Bos taurus GLYR1 (Cytokine-like nuclear factor N-PAC)

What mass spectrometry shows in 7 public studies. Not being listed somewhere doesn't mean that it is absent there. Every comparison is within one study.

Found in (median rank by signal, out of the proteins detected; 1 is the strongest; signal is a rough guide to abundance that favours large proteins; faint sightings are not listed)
• peripheral blood lymphocytes: no. 970 of 1900 (1 study)
• anterior pituitary: no. 1500 of 3800 (1 study)
• arcuate nucleus: no. 1800 of 4300 (1 study)
• submandibular gland: no. 1800 of 3100 (1 study)
• blastocyst: no. 1600 of 2300 (1 study)
• testis: no. 2700 of 4400 (1 study)
• myoblasts: no. 3000 of 4800 (1 study)